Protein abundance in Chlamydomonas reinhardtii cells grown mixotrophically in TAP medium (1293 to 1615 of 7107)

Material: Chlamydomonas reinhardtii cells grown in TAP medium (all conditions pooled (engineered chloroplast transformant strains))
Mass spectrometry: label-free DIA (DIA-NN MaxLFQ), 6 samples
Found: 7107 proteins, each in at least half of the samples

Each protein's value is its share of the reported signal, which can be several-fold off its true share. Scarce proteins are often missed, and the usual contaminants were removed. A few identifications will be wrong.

Rank	Symbol	Name	Share (ppm)
1293	CHLRE_10g418100v5	Proteasome subunit alpha type	82
1294	ARG7	Argininosuccinate lyase	82
1295	CHLRE_12g522000v5	Uncharacterized protein	82
1296	CHLRE_01g025250v5	riboflavin kinase	82
1297	CHLRE_02g079700v5	aspartate carbamoyltransferase	82
1298	TRXM	Thioredoxin M-type, chloroplastic	81
1299	CHLRE_01g047450v5	Ubiquitin thioesterase OTU	81
1300	CHLRE_08g358950v5	MICOS complex subunit MIC60	81
1301	CHLRE_06g250902v5	methionine synthase	81
1302	CHLRE_03g200650v5	Chitinase domain-containing protein 1	81
1303	CHLRE_08g371450v5	Coatomer subunit zeta	81
1304	CHLRE_16g676650v5	AP-1 complex subunit gamma	80
1305	CHLRE_03g207713v5	Glycosyl hydrolase family 13 catalytic domain-containing protein	80
1306	CHLRE_12g501050v5	Aldehyde dehydrogenase domain-containing protein	80
1307	CHLRE_09g387600v5	Uncharacterized protein	80
1308	CHLRE_03g168700v5	Phosphoglycolate phosphatase	80
1309	CHLRE_03g194000v5	Pre-mRNA-splicing factor SLU7	80
1310	CHLRE_16g674950v5	Amine oxidase domain-containing protein	80
1311	CHLRE_02g073650v5	Pre-mRNA-processing factor 19	80
1312	CHLRE_03g186000v5	MEKHLA domain-containing protein	80
1313	CHLRE_16g651923v5	prolycopene isomerase	80
1314	CHLRE_07g313450v5	Uncharacterized protein	80
1315	CHLRE_14g615950v5	Elongation factor EF-3	80
1316	CHLRE_12g484700v5	Uncharacterized protein	80
1317	CHLRE_08g358900v5	Hypoxanthine phosphoribosyltransferase	80
1318	CHLRE_03g206600v5	dihydroxy-acid dehydratase	80
1319	CHLRE_05g240850v5	Uncharacterized protein	80
1320	CHLRE_12g520200v5	DUF2470 domain-containing protein	79
1321	CHLRE_03g169850v5	cysteine--tRNA ligase	79
1322	NBP35	Cytosolic Fe-S cluster assembly factor NBP35	79
1323	CHLRE_06g251450v5	quinolinate synthase	79
1324	CHLRE_02g106850v5	Uncharacterized protein	79
1325	CHLRE_24g755497v5	Uncharacterized protein	79
1326	CHLRE_12g537100v5	valine--tRNA ligase	79
1327	CHLRE_04g221550v5	Uncharacterized protein	79
1328	CHLRE_07g333950v5	SM/Sec1-family protein	79
1329	CHLRE_17g699900v5	NADP-dependent oxidoreductase domain-containing protein	79
1330	CHLRE_09g393050v5	type I protein arginine methyltransferase	79
1331	CHLRE_03g146527v5	glutamate-5-semialdehyde dehydrogenase	79
1332	CHLRE_14g616250v5	Coenzyme Q-binding protein COQ10 START domain-containing protein	78
1333	CHLRE_07g320600v5	Uncharacterized protein	78
1334	CHLRE_12g534250v5	Plastid lipid-associated protein/fibrillin conserved domain-containing protein	78
1335	CHLRE_03g181500v5	4-alpha-glucanotransferase	78
1336	CHLRE_12g549100v5	RRM domain-containing protein	78
1337	CHLRE_08g380000v5	Sulfatase-modifying factor enzyme domain-containing protein	78
1338	CHLRE_13g562550v5	NADPH:adrenodoxin oxidoreductase, mitochondrial	78
1339	CHLRE_09g399300v5	peptidylprolyl isomerase	77
1340	CHLRE_09g408600v5	Extradiol ring-cleavage dioxygenase class III enzyme subunit B domain-containing protein	77
1341	CHLRE_01g013600v5	BAT2 N-terminal domain-containing protein	77
1342	CHLRE_14g617300v5	Signal peptide peptidase	77
1343	mmp1	Gametolysin	77
1344	ZEP1	Zeaxanthin epoxidase, chloroplastic	77
1345	CHLREDRAFT_111274	Ribosome biogenesis protein BOP1 homolog	77
1346	CHLRE_17g734450v5	Uncharacterized protein	77
1347	CHLRE_16g696000v5	Uncharacterized protein	77
1348	CHLRE_09g389430v5	phenylalanine--tRNA ligase	77
1349	CHLRE_01g002050v5	Acid phosphatase	77
1350	CHLRE_09g403145v5	Uncharacterized protein	77
1351	CHLRE_03g206450v5	Uncharacterized protein	77
1352	CHLRE_14g626900v5	Phosphomannomutase	77
1353	CHLRE_06g303700v5	Uncharacterized protein	77
1354	CHLRE_11g467723v5	3-oxoacyl-[acyl-carrier-protein] synthase	76
1355	CHLRE_13g588100v5	Peptidyl-prolyl cis-trans isomerase	76
1356	CHLRE_10g446900v5	Uncharacterized protein	76
1357	CHLRE_17g697650v5	Prolyl endopeptidase	76
1358	CHLRE_09g394547v5	CBM20 domain-containing protein	76
1359	CHLRE_17g721250v5	Uncharacterized protein	76
1360	CHLRE_04g232602v5	Thioredoxin domain-containing protein	76
1361	CHLRE_06g278242v5	Succinate dehydrogenase assembly factor 3	76
1362	CHLRE_11g479250v5	Uncharacterized protein	76
1363	CHLRE_17g726650v5	Nucleolar protein 16	75
1364	CHLRE_12g553550v5	GYF domain-containing protein	75
1365	CHLRE_12g515150v5	MICOS complex subunit MIC10	75
1366	CHLRE_07g332300v5	Pyruvate phosphate dikinase AMP/ATP-binding domain-containing protein	75
1367	CHLRE_12g525650v5	cysteine desulfurase	75
1368	CHLREDRAFT_126059	Small ribosomal subunit protein uS2	75
1369	CHLRE_16g677205v5	Alpha-2-macroglobulin domain-containing protein	75
1370	CHLRE_03g171050v5	Glycoside hydrolase	75
1371	CHLRE_09g392500v5	BAR domain-containing protein	75
1372	CHLRE_03g167250v5	Uncharacterized protein	74
1373	CHLRE_08g375850v5	Uncharacterized protein	74
1374	CHLRE_14g633650v5	PRP1 splicing factor N-terminal domain-containing protein	74
1375	CHLRE_16g661350v5	Rubisco LSMT substrate-binding domain-containing protein	74
1376	CHLRE_07g314650v5	Uncharacterized protein	74
1377	CHLRE_03g149250v5	Isocitrate lyase	74
1378	CHLRE_09g400050v5	Uncharacterized protein	74
1379	CHLRE_01g007774v5	RING-type domain-containing protein	74
1380	CHLRE_16g695050v5	Uncharacterized protein	73
1381	CHLRE_12g495300v5	1-(5-phosphoribosyl)-5-[(5-phosphoribosylamino)methylideneamino] imidazole-4-carboxamide isomerase, chloroplastic	73
1382	CHLRE_17g710800v5	NIF system FeS cluster assembly NifU C-terminal domain-containing protein	73
1383	CHLRE_16g673550v5	Methylthioribose-1-phosphate isomerase	73
1384	CHLRE_16g669650v5	Uncharacterized protein	73
1385	CHLRE_14g627488v5	Uncharacterized protein	73
1386	CHLRE_12g546300v5	Uncharacterized protein	73
1387	CHLRE_02g083450v5	FAD-binding domain-containing protein	73
1388	CHLRE_11g468356v5	Nucleoprotein TPR/MLP1 domain-containing protein	73
1389	CHLRE_06g283200v5	SET domain-containing protein	73
1390	CHLRE_05g230600v5	UV-B photoreceptor	73
1391	TOC34	Translocase of chloroplast 34 homolog, chloroplastic	73
1392	CHLRE_02g077750v5	Flagellar associated protein	73
1393	CHLRE_03g176651v5	MPN domain-containing protein	73
1394	CHLRE_16g675188v5	Uncharacterized protein	72
1395	CHLRE_13g576650v5	Phosphoribosyl-AMP cyclohydrolase domain-containing protein	72
1396	CHLRE_16g681238v5	TrmE-type G domain-containing protein	72
1397	CHLRE_03g148300v5	Uncharacterized protein	72
1398	CHLRE_13g586200v5	Uncharacterized protein	72
1399	IFT57	Intraflagellar transport protein 57	72
1400	CHLRE_09g396400v5	Bi-ubiquitin	72
1401	CHLRE_12g490850v5	Importin N-terminal domain-containing protein	72
1402	CHLRE_08g378500v5	Uncharacterized protein	71
1403	CHLRE_14g625400v5	AAA+ ATPase domain-containing protein	71
1404	CHLRE_12g545177v5	Ribosome-recycling factor, chloroplastic	71
1405	CHLRE_12g499150v5	Uncharacterized protein	71
1406	CHLRE_01g028200v5	RNA helicase	71
1407	CHLRE_08g378000v5	DFDF domain-containing protein	71
1408	CHLRE_17g722851v5	Uncharacterized protein	71
1409	CHLRE_13g575850v5	NAD(P)-binding domain-containing protein	71
1410	CHLRE_16g680600v5	F-box domain-containing protein	71
1411	CHLRE_16g651500v5	Uncharacterized protein	71
1412	CHLRE_13g584500v5	Uncharacterized protein	71
1413	CHLRE_01g002451v5	C2 domain-containing protein	70
1414	CHLRE_06g307950v5	Large ribosomal subunit protein bL9c	70
1415	CHLRE_17g743597v5	Uncharacterized protein	70
1416	CHLRE_12g546700v5	RRM domain-containing protein	70
1417	CHLRE_09g387000v5	Uncharacterized protein	70
1418	CHLRE_02g105500v5	Peptidase M20 dimerisation domain-containing protein	70
1419	CHLRE_03g194200v5	Pyruvate dehydrogenase E1 component subunit beta	70
1420	CHLRE_18g749497v5	phosphoribosylamine--glycine ligase	70
1421	CHLRE_16g650700v5	Uncharacterized protein	70
1422	PACRG	Parkin-co-regulated gene product	70
1423	CHLRE_07g338451v5	Fructose-1,6-bisphosphatase	70
1424	RSP1	Flagellar radial spoke protein 1	70
1425	CHLRE_01g029450v5	FACT complex subunit SSRP1	70
1426	CHLRE_09g393062v5	Protein kinase domain-containing protein	69
1427	CHLRE_07g329650v5	DUF924 domain-containing protein	69
1428	CHLRE_01g047229v5	CDK5RAP3 protein homolog	69
1429	CHLRE_16g669550v5	Cystathionine beta-lyase	69
1430	CHLRE_16g692800v5	NADP-dependent oxidoreductase domain-containing protein	69
1431	CHLRE_17g697050v5	Uncharacterized protein	69
1432	CHLRE_04g217921v5	Coatomer subunit beta	69
1433	CHLRE_01g007700v5	Cytosol aminopeptidase domain-containing protein	69
1434	GCSHp	Glycine cleavage system H protein	69
1435	CHLRE_12g543900v5	Phosphotyrosine protein phosphatase I domain-containing protein	69
1436	CHLRE_13g562450v5	Importin N-terminal domain-containing protein	69
1437	CHLRE_16g671900v5	Peptidyl-prolyl cis-trans isomerase	69
1438	CHLRE_16g654500v5	Eukaryotic translation initiation factor 3 subunit F	69
1439	CHLRE_17g727950v5	26S proteasome non-ATPase regulatory subunit 1 homolog	69
1440	CHLRE_07g356400v5	GMP phosphodiesterase delta subunit domain-containing protein	69
1441	CHLRE_12g511100v5	Tim44-like domain-containing protein	69
1442	CHLRE_02g095105v5	Uncharacterized protein	69
1443	CHLRE_12g525200v5	Nucleolar protein 56	69
1444	CHLRE_12g500650v5	Ribonuclease II/R domain-containing protein	69
1445	CHLRE_14g632767v5	Phosphotyrosine protein phosphatase I domain-containing protein	69
1446	CHLRE_08g365450v5	4Fe-4S ferredoxin-type domain-containing protein	69
1447	CHLRE_03g148950v5	S1 motif domain-containing protein	69
1448	CHLRE_10g461900v5	NADP-dependent oxidoreductase domain-containing protein	68
1449	CHLRE_04g226250v5	Protein kinase domain-containing protein	68
1450	CHLRE_17g724200v5	Lupus La protein	68
1451	CHLRE_12g531450v5	Hydroxyproline O-arabinosyltransferase-like domain-containing protein	68
1452	CHLRE_06g283800v5	Flagellar associated protein	68
1453	CHLRE_01g029650v5	Vacuolar protein sorting-associated protein 35	68
1454	CHLRE_07g331500v5	ATP-dependent Clp protease proteolytic subunit	68
1455	CHLRE_03g182950v5	RNA helicase	68
1456	CHLRE_17g737050v5	Rab-GAP TBC domain-containing protein	68
1457	CHLRE_03g176250v5	V-type proton ATPase subunit	68
1458	CHLRE_16g679550v5	Serpin domain-containing protein	68
1459	CHLRE_05g233950v5	Cyanobacterial aminoacyl-tRNA synthetase CAAD domain-containing protein	67
1460	CHLRE_01g047550v5	Uncharacterized protein	67
1461	CHLRE_02g144850v5	Uncharacterized protein	67
1462	CHLRE_06g285150v5	L-ascorbate peroxidase	67
1463	CHLRE_03g158900v5	Dihydrolipoamide acetyltransferase component of pyruvate dehydrogenase complex	67
1464	CHLRE_16g691800v5	Flavodoxin-like domain-containing protein	67
1465	CHLRE_07g326600v5	Thioredoxin domain-containing protein	67
1466	CHLRE_16g676550v5	Uncharacterized protein	67
1467	CHLRE_01g030850v5	Proteasome subunit alpha type	67
1468	CHLRE_09g394621v5	CBM20 domain-containing protein	67
1469	CHLRE_07g319550v5	FIST C-domain domain-containing protein	67
1470	CHLRE_02g118750v5	C1q domain-containing protein	67
1471	CHLRE_08g365600v5	thiamine phosphate synthase	66
1472	CHLRE_01g004800v5	Uncharacterized protein	66
1473	CHLRE_02g077800v5	Flagellar associated protein	66
1474	CHLRE_06g278221v5	Uncharacterized protein	66
1475	CHLRE_19g750147v5	Uncharacterized protein	66
1476	CHLRE_16g680050v5	Transcription factor CBF/NF-Y/archaeal histone domain-containing protein	66
1477	CHLRE_11g476351v5	Uncharacterized protein	66
1478	CHLRE_02g087100v5	Uncharacterized protein	66
1479	CHLRE_10g419950v5	SAM domain-containing protein	66
1480	CHLRE_08g375084v5	PWI domain-containing protein	66
1481	CHLRE_13g582800v5	ATP-grasp domain-containing protein	66
1482	CHLRE_16g648900v5	Selenoprotein O	66
1483	CHLRE_03g155750v5	C-type lectin domain-containing protein	66
1484	CHLRE_01g016528v5	Probable bifunctional methylthioribulose-1-phosphate dehydratase/enolase-phosphatase E1	66
1485	CHLRE_09g386137v5	Metal-independent alpha-mannosidase	66
1486	CHLRE_17g725050v5	Ubiquitin-like domain-containing protein	65
1487	CHLRE_08g367600v5	Cysteine synthase	65
1488	CHLRE_06g302750v5	Serine-threonine kinase receptor-associated protein	65
1489	CHLRE_10g422300v5	thioredoxin-dependent peroxiredoxin	65
1490	CHLRE_06g259401v5	Methyltransferase type 11 domain-containing protein	65
1491	CHLRE_03g172500v5	Ubiquinol oxidase	65
1492	CHLRE_01g010848v5	Pyridoxal phosphate homeostasis protein	65
1493	CFAP53	Cilia- and flagella-associated protein 53	65
1494	RSP5	Flagellar radial spoke protein 5	65
1495	CHLRE_03g170350v5	Uncharacterized protein	65
1496	CHLRE_02g117500v5	hexokinase	65
1497	CHLRE_03g155850v5	SPOC domain-containing protein	65
1498	CHLRE_06g292500v5	PPIase cyclophilin-type domain-containing protein	65
1499	CHLRE_01g004000v5	Flagellar associated protein	65
1500	CHLRE_11g477850v5	Ribonuclease	65
1501	CHLRE_01g049600v5	CGL160/ATPI domain-containing protein	65
1502	CHLRE_10g451400v5	Molybdopterin biosynthesis protein CNX1	65
1503	CHLRE_10g431800v5	Sulfatase N-terminal domain-containing protein	64
1504	CHLRE_07g335200v5	Elongation factor Tu, chloroplastic	64
1505	CHLRE_19g751197v5	Ribosomal RNA-processing protein 12-like conserved domain-containing protein	64
1506	CHLRE_05g242350v5	Cation-transporting P-type ATPase N-terminal domain-containing protein	64
1507	CHLRE_17g717750v5	Uncharacterized protein	64
1508	CHLRE_09g395806v5	FAD-binding domain-containing protein	64
1509	CHLRE_12g520300v5	Uncharacterized protein	64
1510	CHLRE_16g673001v5	Lipid desaturase domain-containing protein	64
1511	CHLRE_01g044650v5	SMP-LTD domain-containing protein	64
1512	CHLRE_04g217946v5	8-oxo-dGTP diphosphatase	64
1513	CHLRE_04g221250v5	Uncharacterized protein	64
1514	CHLRE_14g613350v5	Ubiquitin fusion degradation protein	64
1515	CHLRE_13g562501v5	Selenide, water dikinase	63
1516	CHLRE_10g418950v5	Kinesin motor domain-containing protein	63
1517	CHLRE_17g725301v5	RRM domain-containing protein	63
1518	CHLRE_17g710150v5	AAA+ ATPase domain-containing protein	63
1519	CHLRE_08g362750v5	Endonuclease	63
1520	CHLRE_02g078100v5	Eukaryotic translation initiation factor 5B	63
1521	CHLRE_12g527150v5	DUF1963 domain-containing protein	63
1522	CHLRE_02g095850v5	RRP15-like protein	63
1523	CHLRE_06g281050v5	Uncharacterized protein	63
1524	CHLRE_10g423300v5	Peptidase S9 prolyl oligopeptidase catalytic domain-containing protein	63
1525	CHLRE_50g761397v5	Pre-PUA domain-containing protein	63
1526	CHLRE_02g095126v5	4-alpha-glucanotransferase	63
1527	CHLRE_06g278169v5	COP9 signalosome complex subunit 3	63
1528	CHLRE_02g098300v5	Kinetochore protein NDC80	63
1529	CHLRE_16g653700v5	PH domain-containing protein	63
1530	CHLRE_12g513150v5	DEK-C domain-containing protein	63
1531	CHLRE_01g021750v5	Uncharacterized protein	62
1532	CHLRE_16g657000v5	Transcription initiation factor TFIID subunit 10	62
1533	CHLRE_12g493250v5	cGMP-dependent protein kinase	62
1534	CHLRE_03g183400v5	Uncharacterized protein	62
1535	CHLRE_12g558700v5	Nucleoside diphosphate kinase	62
1536	CHLRE_16g675000v5	Tetrapyrrole biosynthesis uroporphyrinogen III synthase domain-containing protein	62
1537	CHLRE_10g425950v5	YbaK/aminoacyl-tRNA synthetase-associated domain-containing protein	62
1538	CHLRE_12g560900v5	Amine oxidase domain-containing protein	62
1539	CHLRE_16g689871v5	isoleucine--tRNA ligase	62
1540	CHLRE_16g665800v5	Starch synthase, chloroplastic/amyloplastic	62
1541	CHLRE_16g678000v5	Uncharacterized protein	62
1542	CHLRE_06g300750v5	Intron-binding protein aquarius	62
1543	CHLRE_12g531100v5	proteasome endopeptidase complex	62
1544	CHLRE_24g755447v5	Cwf15/Cwc15 cell cycle control protein	62
1545	CHLRE_03g182800v5	alanine--glyoxylate transaminase	62
1546	CHLRE_10g422600v5	NADH dehydrogenase [ubiquinone] flavoprotein 1, mitochondrial	62
1547	CHLRE_02g084600v5	Uncharacterized protein	62
1548	CFAP45	Cilia- and flagella-associated protein 45	62
1549	CHLRE_12g548650v5	Uncharacterized protein	61
1550	CHLRE_01g039350v5	NADPH--hemoprotein reductase	61
1551	CHLRE_01g050150v5	NADH:flavin oxidoreductase/NADH oxidase N-terminal domain-containing protein	61
1552	CHLRE_16g682800v5	Uncharacterized protein	61
1553	CHLRE_05g237000v5	Methionine aminopeptidase	61
1554	CHLRE_12g502200v5	eIF-2B GDP-GTP exchange factor subunit epsilon	61
1555	CHLRE_09g389763v5	Hydroxyproline O-arabinosyltransferase-like domain-containing protein	61
1556	CHLRE_03g177500v5	HVA22-like protein	61
1557	CHLRE_01g024350v5	Transmembrane 9 superfamily member	61
1558	CHLRE_10g442400v5	G10 protein	61
1559	CHLRE_06g296983v5	SUMO-activating enzyme subunit	61
1560	CHLRE_07g353550v5	SUI1 domain-containing protein	61
1561	CHLRE_14g632950v5	CCR4-NOT transcription complex subunit 1	61
1562	CHLRE_07g326800v5	protein-serine/threonine phosphatase	61
1563	CHLRE_11g477625v5	magnesium chelatase	61
1564	CHLRE_16g650600v5	Tyrosine-protein kinase ephrin type A/B receptor-like domain-containing protein	61
1565	CHLRE_06g265850v5	PDZ domain-containing protein	61
1566	CHLRE_17g743847v5	U-box domain-containing protein	61
1567	CHLRE_36g759647v5	Sucrose phosphatase-like domain-containing protein	60
1568	CHLRE_07g320900v5	Phytanoyl-CoA dioxygenase	60
1569	CHLRE_06g280950v5	Pyruvate kinase	60
1570	CHLRE_02g112650v5	HIG1 domain-containing protein	60
1571	CHLRE_12g551100v5	DUF4342 domain-containing protein	60
1572	CHLRE_10g425675v5	Nuclear pore complex protein	60
1573	CHLRE_16g650500v5	ApaG domain-containing protein	60
1574	CHLRE_02g116500v5	Carboxypeptidase	60
1575	CHLRE_03g155200v5	chorismate mutase	60
1576	CHLRE_10g437850v5	Nuclear cap-binding protein subunit 2	60
1577	CHLRE_13g570550v5	CMP/dCMP-type deaminase domain-containing protein	60
1578	CHLRE_12g515850v5	Proliferating cell nuclear antigen	60
1579	CHLRE_04g223850v5	RNA helicase	60
1580	CHLRE_09g391986v5	Phospholipase A1	60
1581	CHLRE_02g110450v5	Uncharacterized protein	60
1582	CHLRE_01g034950v5	ABC transporter domain-containing protein	60
1583	CHLRE_02g091550v5	Transcription regulator Pbf-2	60
1584	CHLRE_12g544050v5	RRM domain-containing protein	60
1585	CHLRE_03g179901v5	Uncharacterized protein	59
1586	CHLRE_08g381702v5	Succinate-semialdehyde dehydrogenase, mitochondrial	59
1587	CHLRE_14g618200v5	RING-type domain-containing protein	59
1588	CHLRE_16g695450v5	RRM domain-containing protein	59
1589	CHLRE_03g201300v5	DOMON domain-containing protein	59
1590	CHLRE_13g565400v5	Flagellar associated protein	59
1591	CHLRE_10g429350v5	Phytanoyl-CoA dioxygenase	59
1592	CHLRE_04g213250v5	Uncharacterized protein	59
1593	CHLRE_09g390986v5	Aminoacyl-transfer RNA synthetases class-II family profile domain-containing protein	59
1594	CHLRE_11g476650v5	pullulanase	59
1595	CHLRE_03g199647v5	RNA helicase	59
1596	ch1	Histone H1	59
1597	CHLRE_16g665650v5	Hflx-type G domain-containing protein	59
1598	CHLRE_01g045902v5	MIP18 family-like domain-containing protein	59
1599	CHLRE_11g467647v5	COP9 signalosome complex subunit 6	59
1600	CHLRE_02g088700v5	U1-type domain-containing protein	59
1601	CHLRE_10g426335v5	CW-type domain-containing protein	59
1602	CHLRE_11g467739v5	TRAF3-interacting protein 1	59
1603	CHLRE_06g278087v5	DUF7605 domain-containing protein	59
1604	CHLRE_10g452350v5	Uncharacterized protein	59
1605	CHLRE_12g524500v5	Rubisco LSMT substrate-binding domain-containing protein	58
1606	CHLRE_12g547050v5	Uncharacterized protein	58
1607	CHLRE_03g165700v5	pyruvate decarboxylase	58
1608	CHLRE_12g495250v5	Uncharacterized protein	58
1609	CHLRE_09g402997v5	Endoribonuclease YbeY	58
1610	CHLRE_16g649350v5	Uncharacterized protein	58
1611	CHLRE_05g232150v5	Glutamate dehydrogenase	58
1612	CHLRE_02g117550v5	Uncharacterized protein	58
1613	CHLRE_13g567850v5	H/ACA ribonucleoprotein complex subunit	58
1614	CHLRE_01g028250v5	Serine aminopeptidase S33 domain-containing protein	58
1615	CHLRE_12g508500v5	Peptidase M20 dimerisation domain-containing protein	58